**Oryza sativa OSJNBb0060J21.31 (Vesicle trafficking protein)**

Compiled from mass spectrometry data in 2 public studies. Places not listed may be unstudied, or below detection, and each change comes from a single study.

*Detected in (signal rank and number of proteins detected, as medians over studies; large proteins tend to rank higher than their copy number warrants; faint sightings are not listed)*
seed: #900 of 6000 (1 study)
seedling: #2600 of 4200 (1 study)

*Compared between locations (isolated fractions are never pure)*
seed vs leaf [Oryza sativa]: 3.3x higher (n=3)